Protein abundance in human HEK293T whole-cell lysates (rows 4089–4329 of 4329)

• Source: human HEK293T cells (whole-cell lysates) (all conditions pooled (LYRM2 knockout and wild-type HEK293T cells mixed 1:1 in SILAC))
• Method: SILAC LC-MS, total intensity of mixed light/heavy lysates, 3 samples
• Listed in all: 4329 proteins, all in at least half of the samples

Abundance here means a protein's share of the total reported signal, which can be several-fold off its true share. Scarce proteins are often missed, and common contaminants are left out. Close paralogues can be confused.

symbol,description,abundance (ppm),seen_in
ZIC5/ZIC1/ZIC3,Zinc finger protein ZIC 5,3.9,3/3
VPS26B,Vacuolar protein sorting-associated protein 26B,3.8,3/3
VRK2,Serine/threonine-protein kinase VRK2,3.8,3/3
IREB2,Iron-responsive element-binding protein 2,3.8,3/3
NDE1,Nuclear distribution protein nudE homolog 1,3.8,3/3
BUB1,Mitotic checkpoint serine/threonine-protein kinase BUB1,3.8,3/3
SORBS3,Vinexin,3.8,3/3
MCCC1,"Methylcrotonoyl-CoA carboxylase subunit alpha, mitochondrial",3.8,2/3
VARS2,"Valine--tRNA ligase, mitochondrial",3.7,3/3
DTNBP1,Dysbindin,3.7,3/3
TACC1,Transforming acidic coiled-coil-containing protein 1,3.7,2/3
KDM4A,Lysine-specific demethylase 4A,3.7,3/3
MAN1A1,"Mannosyl-oligosaccharide 1,2-alpha-mannosidase IA",3.7,2/3
ATP11C,Phospholipid-transporting ATPase IG,3.7,3/3
CASP2,Caspase-2,3.7,3/3
SIN3B,Paired amphipathic helix protein Sin3b,3.7,2/3
TOPBP1,DNA topoisomerase 2-binding protein 1,3.7,3/3
OSBPL1A,Oxysterol-binding protein-related protein 1,3.7,2/3
ZMYND8,MYND-type zinc finger-containing chromatin reader ZMYND8,3.7,3/3
LPP,Lipoma-preferred partner,3.7,3/3
EIF2AK4,eIF-2-alpha kinase GCN2,3.7,2/3
IAH1,Isoamyl acetate-hydrolyzing esterase 1 homolog,3.7,3/3
SPTY2D1,Protein SPT2 homolog,3.7,3/3
HDAC8,Histone deacetylase 8,3.6,2/3
JAM3,Junctional adhesion molecule C,3.6,3/3
ABLIM1,Actin-binding LIM protein 1,3.6,2/3
SDF2,Stromal cell-derived factor 2,3.6,3/3
DENND4C,DENN domain-containing protein 4C,3.6,3/3
DHRS7B,Dehydrogenase/reductase SDR family member 7B,3.6,3/3
TBK1,Serine/threonine-protein kinase TBK1,3.6,2/3
COMMD4,COMM domain-containing protein 4,3.6,3/3
MTG1,Mitochondrial ribosome-associated GTPase 1,3.6,3/3
WDR59,GATOR2 complex protein WDR59,3.6,3/3
RPP25,Ribonuclease P protein subunit p25,3.5,3/3
NT5DC3,5'-nucleotidase domain-containing protein 3,3.5,2/3
MORC3,MORC family CW-type zinc finger protein 3,3.5,3/3
NOL8,Nucleolar protein 8,3.5,3/3
NXT1,NTF2-related export protein 1,3.5,2/3
NME6,Nucleoside diphosphate kinase 6,3.5,2/3
PIK3C2A,Phosphatidylinositol 4-phosphate 3-kinase C2 domain-containing subunit alpha,3.5,3/3
SETD7,Histone-lysine N-methyltransferase SETD7,3.5,2/3
PSTPIP2,Proline-serine-threonine phosphatase-interacting protein 2,3.4,2/3
ANK3,Ankyrin-3,3.4,3/3
LENG8,Leukocyte receptor cluster member 8,3.4,3/3
CENPU,Centromere protein U,3.4,3/3
METTL14,N(6)-adenosine-methyltransferase non-catalytic subunit METTL14,3.4,3/3
PDK1,"[Pyruvate dehydrogenase (acetyl-transferring)] kinase isozyme 1, mitochondrial",3.4,3/3
DCTN5,Dynactin subunit 5,3.4,3/3
DSCC1,Sister chromatid cohesion protein DCC1,3.4,3/3
CXXC1,CXXC-type zinc finger protein 1,3.4,3/3
DUSP11,RNA/RNP complex-1-interacting phosphatase,3.4,3/3
ERO1B,ERO1-like protein beta,3.4,3/3
EPHA2,Ephrin type-A receptor 2,3.4,3/3
KLHL9/KLHL13,Kelch-like protein 9,3.4,3/3
DHODH,"Dihydroorotate dehydrogenase (quinone), mitochondrial",3.4,3/3
DPH1,2-(3-amino-3-carboxypropyl)histidine synthase subunit 1,3.4,3/3
OTUD7B,OTU domain-containing protein 7B,3.3,3/3
CINP,Cyclin-dependent kinase 2-interacting protein,3.3,2/3
HEATR6,HEAT repeat-containing protein 6,3.3,3/3
CREBBP,CREB-binding protein,3.3,3/3
ADA,Adenosine deaminase,3.3,3/3
ACTR5,Actin-related protein 5,3.3,3/3
KIAA2013,Uncharacterized protein KIAA2013,3.3,2/3
TRIR,Telomerase RNA component interacting RNase,3.3,2/3
CNNM3,Metal transporter CNNM3,3.3,3/3
ATG9A,Autophagy-related protein 9A,3.2,3/3
ARMC8,Armadillo repeat-containing protein 8,3.2,3/3
SPDL1,Protein Spindly,3.2,3/3
FBXO30,F-box only protein 30,3.2,2/3
LMF2,Lipase maturation factor 2,3.2,3/3
KIF3B,Kinesin-like protein KIF3B,3.1,3/3
KIF15,Kinesin-like protein KIF15,3.1,3/3
RUSF1,RUS family member 1,3.1,3/3
PTPN13,Tyrosine-protein phosphatase non-receptor type 13,3.1,2/3
TAF5,Transcription initiation factor TFIID subunit 5,3.1,3/3
SHC1,SHC-transforming protein 1,3.1,3/3
TAOK2,Serine/threonine-protein kinase TAO2,3.1,3/3
SEC61G,Protein transport protein Sec61 subunit gamma,3.1,3/3
CYB5R4,Cytochrome b5 reductase 4,3.1,2/3
GDPD1,Lysophospholipase D GDPD1,3,2/3
HASPIN,Serine/threonine-protein kinase haspin,3,3/3
NEPRO,Nucleolus and neural progenitor protein,3,3/3
FNBP1L,Formin-binding protein 1-like,3,3/3
FEZ2,Fasciculation and elongation protein zeta-2,3,2/3
TRAPPC2L,Trafficking protein particle complex subunit 2-like protein,3,2/3
OTUD4,OTU domain-containing protein 4,3,3/3
MAN1A2,"Mannosyl-oligosaccharide 1,2-alpha-mannosidase IB",3,3/3
DPM3,Dolichol-phosphate mannosyltransferase subunit 3,3,3/3
MFN2,Mitofusin-2,2.9,3/3
RALBP1,RalA-binding protein 1,2.9,3/3
NID1,Nidogen-1,2.9,3/3
ZNF451,E3 SUMO-protein ligase ZNF451,2.9,2/3
CENPQ,Centromere protein Q,2.9,3/3
GIT1,ARF GTPase-activating protein GIT1,2.9,3/3
SPRYD7,SPRY domain-containing protein 7,2.9,2/3
WDR62,WD repeat-containing protein 62,2.9,2/3
GOLPH3/GOLPH3L,Golgi phosphoprotein 3,2.8,2/3
BLOC1S4,Biogenesis of lysosome-related organelles complex 1 subunit 4,2.8,2/3
PIKFYVE,1-phosphatidylinositol 3-phosphate 5-kinase,2.8,3/3
MED17,Mediator of RNA polymerase II transcription subunit 17,2.8,2/3
CRABP2,Cellular retinoic acid-binding protein 2,2.8,2/3
ZNHIT2,Zinc finger HIT domain-containing protein 2,2.8,3/3
ZWILCH,Protein zwilch homolog,2.8,3/3
DENND6A,Protein DENND6A,2.8,2/3
CD46,Membrane cofactor protein,2.8,3/3
ARMC9,LisH domain-containing protein ARMC9,2.8,3/3
PBXIP1,Pre-B-cell leukemia transcription factor-interacting protein 1,2.8,3/3
KDM3A,Lysine-specific demethylase 3A,2.8,3/3
CDC42EP2,Cdc42 effector protein 2,2.8,2/3
SLC7A6,Y+L amino acid transporter 2,2.8,3/3
USP33,Ubiquitin carboxyl-terminal hydrolase 33,2.7,3/3
SNX18,Sorting nexin-18,2.7,3/3
BUD13,BUD13 homolog,2.7,3/3
KLHL22,Kelch-like protein 22,2.7,3/3
CASP8,Caspase-8,2.7,3/3
NR2F2/NR2F1,COUP transcription factor 2,2.7,3/3
DIAPH2,Protein diaphanous homolog 2,2.7,2/3
CIT,Citron Rho-interacting kinase,2.6,3/3
CHEK2,Serine/threonine-protein kinase Chk2,2.6,2/3
TRIM65,E3 ubiquitin-protein ligase TRIM65,2.6,3/3
IFT56,Intraflagellar transport protein 56,2.6,2/3
GGT7,Glutathione hydrolase 7,2.6,3/3
PHKA2,"Phosphorylase b kinase regulatory subunit alpha, liver isoform",2.6,2/3
RALGAPA1,Ral GTPase-activating protein subunit alpha-1,2.6,3/3
AFTPH,Aftiphilin,2.6,3/3
KATNB1,Katanin p80 WD40 repeat-containing subunit B1,2.6,2/3
HSDL1,Inactive hydroxysteroid dehydrogenase-like protein 1,2.6,3/3
DXO,Decapping and exoribonuclease protein,2.6,3/3
ZNF48,Zinc finger protein 48,2.6,3/3
TMEM30A,Cell cycle control protein 50A,2.6,3/3
TMLHE,"Trimethyllysine dioxygenase, mitochondrial",2.6,3/3
CHD2,Chromodomain-helicase-DNA-binding protein 2,2.6,3/3
PRMT9,Protein arginine N-methyltransferase 9,2.5,2/3
HAUS2,HAUS augmin-like complex subunit 2,2.5,2/3
DFFB,DNA fragmentation factor subunit beta,2.5,2/3
CRADD,Death domain-containing protein CRADD,2.5,2/3
RILPL1,RILP-like protein 1,2.5,2/3
RALGAPB,Ral GTPase-activating protein subunit beta,2.5,3/3
STK11IP,Serine/threonine-protein kinase 11-interacting protein,2.5,3/3
AGAP3,"Arf-GAP with GTPase, ANK repeat and PH domain-containing protein 3",2.4,3/3
LAMC1,Laminin subunit gamma-1,2.4,2/3
TUT7,Terminal uridylyltransferase 7,2.4,2/3
NRDE2,Nuclear exosome regulator NRDE2,2.4,3/3
UNC13C/UNC13B/UNC13A,Protein unc-13 homolog C,2.4,2/3
FLVCR1,Choline/ethanolamine transporter FLVCR1,2.4,2/3
PLEKHF2,Pleckstrin homology domain-containing family F member 2,2.4,3/3
KIF5C/KIF5A,Kinesin heavy chain isoform 5C,2.3,2/3
ELOA,Elongin-A,2.3,3/3
LYPLAL1,Lysophospholipase-like protein 1,2.3,2/3
RSF1,Remodeling and spacing factor 1,2.3,2/3
EPN3,Epsin-3,2.3,3/3
ELMO1/ELMO2,Engulfment and cell motility protein 1,2.3,3/3
VEZF1,Vascular endothelial zinc finger 1,2.3,2/3
ANKRD49,Ankyrin repeat domain-containing protein 49,2.3,2/3
CHCHD10,"Coiled-coil-helix-coiled-coil-helix domain-containing protein 10, mitochondrial",2.2,3/3
RECQL4,ATP-dependent DNA helicase Q4,2.2,3/3
KLHL11,Kelch-like protein 11,2.2,3/3
GLI3/GLI2,Transcriptional activator GLI3,2.2,3/3
IVNS1ABP,Influenza virus NS1A-binding protein,2.2,3/3
DNAH11,Dynein axonemal heavy chain 11,2.2,3/3
MTM1,Myotubularin,2.1,3/3
VPS18,Vacuolar protein sorting-associated protein 18 homolog,2.1,3/3
MED28,Mediator of RNA polymerase II transcription subunit 28,2.1,3/3
ZEB1/ZEB2,Zinc finger E-box-binding homeobox 1,2.1,3/3
TSR3,18S rRNA aminocarboxypropyltransferase,2.1,2/3
STK38,Serine/threonine-protein kinase 38,2.1,2/3
RCCD1,RCC1 domain-containing protein 1,2.1,2/3
NDUFAF7,"Protein arginine methyltransferase NDUFAF7, mitochondrial",2.1,3/3
TRIM11,E3 ubiquitin-protein ligase TRIM11,2.1,3/3
FOXP1,Forkhead box protein P1,2.1,3/3
LASP1,LIM and SH3 domain protein 1,2,2/3
CARS2,"Probable cysteine--tRNA ligase, mitochondrial",2,2/3
RAB12,Ras-related protein Rab-12,2,2/3
VPS37B,Vacuolar protein sorting-associated protein 37B,2,2/3
FOXK2,Forkhead box protein K2,2,2/3
BCAS3,BCAS3 microtubule associated cell migration factor,2,3/3
ULK3,Serine/threonine-protein kinase ULK3,2,3/3
CDK5RAP1,Mitochondrial tRNA methylthiotransferase CDK5RAP1,1.9,3/3
STX17,Syntaxin-17,1.9,2/3
UBR1,E3 ubiquitin-protein ligase UBR1,1.9,3/3
MAIP1,"m-AAA protease-interacting protein 1, mitochondrial",1.9,2/3
PANK3/PANK2/PANK1,Pantothenate kinase 3,1.9,2/3
RIOK3,Serine/threonine-protein kinase RIO3,1.9,2/3
EXD2,Exonuclease 3'-5' domain-containing protein 2,1.9,2/3
TASOR2,Protein TASOR 2,1.8,2/3
SLAIN2,SLAIN motif-containing protein 2,1.8,2/3
SIRT1,NAD-dependent protein deacetylase sirtuin-1,1.8,3/3
HECA,Headcase protein homolog,1.7,3/3
PTPN9,Tyrosine-protein phosphatase non-receptor type 9,1.7,3/3
ZNF460,Zinc finger protein 460,1.7,3/3
CGN,Cingulin,1.7,2/3
ZNF691,Zinc finger protein 691,1.7,2/3
ZNF277,Zinc finger protein 277,1.7,3/3
RNASEL,2-5A-dependent ribonuclease,1.7,3/3
NSMCE1,Non-structural maintenance of chromosomes element 1 homolog,1.7,2/3
C5orf22,UPF0489 protein C5orf22,1.7,3/3
LTN1,E3 ubiquitin-protein ligase listerin,1.6,2/3
MINPP1,Multiple inositol polyphosphate phosphatase 1,1.6,3/3
MAEA,E3 ubiquitin-protein transferase MAEA,1.6,3/3
STRIP1/STRIP2,Striatin-interacting protein 1,1.6,3/3
WDR47,WD repeat-containing protein 47,1.6,3/3
FRYL,Protein furry homolog-like,1.6,2/3
SPNS1,Protein spinster homolog 1,1.6,2/3
UNCX,Homeobox protein unc-4 homolog,1.5,2/3
UQCC6,Ubiquinol-cytochrome c reductase complex assembly factor 6,1.5,2/3
PUS3,tRNA pseudouridine(38/39) synthase,1.5,2/3
RAB43,Ras-related protein Rab-43,1.5,2/3
QPCTL,Glutaminyl-peptide cyclotransferase-like protein,1.5,2/3
TEPSIN,AP-4 complex accessory subunit Tepsin,1.5,3/3
VAV2,Guanine nucleotide exchange factor VAV2,1.4,2/3
ERBIN,Erbin,1.4,3/3
MARK3,MAP/microtubule affinity-regulating kinase 3,1.4,2/3
PARD3,Partitioning defective 3 homolog,1.4,3/3
POLB,DNA polymerase beta,1.4,2/3
KXD1,KxDL motif-containing protein 1,1.4,2/3
NFKBIE,NF-kappa-B inhibitor epsilon,1.4,3/3
RFX1,MHC class II regulatory factor RFX1,1.4,2/3
ZKSCAN4,Zinc finger protein with KRAB and SCAN domains 4,1.4,2/3
TRIM32,E3 ubiquitin-protein ligase TRIM32,1.3,2/3
FBXL12,F-box/LRR-repeat protein 12,1.3,2/3
NADSYN1,Glutamine-dependent NAD(+) synthetase,1.3,2/3
ROBO1,Roundabout homolog 1,1.3,2/3
SLC12A9,Solute carrier family 12 member 9,1.3,2/3
FIRRM,FIGNL1-interacting regulator of recombination and mitosis,1.3,3/3
MYBL2/MYB/MYBL1,Myb-related protein B,1.3,3/3
OXSM,"3-oxoacyl-[acyl-carrier-protein] synthase, mitochondrial",1.2,3/3
RADX,RPA-related protein RADX,1.2,2/3
GALE,UDP-glucose 4-epimerase,1.2,2/3
INTS6,Integrator complex subunit 6,1.2,3/3
MICU2,"Calcium uptake protein 2, mitochondrial",1.1,2/3
IKBKB,Inhibitor of nuclear factor kappa-B kinase subunit beta,1.1,3/3
ADAT3,Probable inactive tRNA-specific adenosine deaminase-like protein 3,1.1,3/3
ZNF655,Zinc finger protein 655,1.1,3/3
SMG7,Nonsense-mediated mRNA decay factor SMG7,1.1,2/3
P3H3,Prolyl 3-hydroxylase 3,0.94,2/3
APTX,Aprataxin,0.88,2/3
ZNF358,Zinc finger protein 358,0.78,3/3
CLK3,Dual specificity protein kinase CLK3,0.63,3/3
HYCC1,Hyccin,0.53,2/3
ZNF316,Zinc finger protein 316,0.5,2/3
PRKD1,Serine/threonine-protein kinase D1,0.4,2/3